## A0A3Q2U2F9, Uncharacterized protein in Gallus gallus

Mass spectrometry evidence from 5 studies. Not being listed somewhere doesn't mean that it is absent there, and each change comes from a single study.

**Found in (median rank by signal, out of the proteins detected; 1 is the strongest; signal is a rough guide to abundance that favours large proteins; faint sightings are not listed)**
- bursa of Fabricius (Gallus gallus with Reticuloendotheliosis virus) — #700 of 5600 (1 study)
- breast muscle — #410 of 1300 (1 study)
- midbrain — #2000 of 5800 (1 study)
- chondrogenic micromass culture — #2700 of 5900 (1 study)

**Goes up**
- chondrogenic micromass cultures from chicken embryonic limb bud chondroprogenitor cells | day 15 vs day 1 of chondrogenic culture | 2.4× (n=3)

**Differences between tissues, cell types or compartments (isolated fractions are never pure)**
- Gallus gallus embryo cells | migrasomes (collagen) vs cell body | 2.7× lower (n=3)
- Gallus gallus embryo cells | migrasomes (trypsin) vs cell body | 2.8× lower (n=2)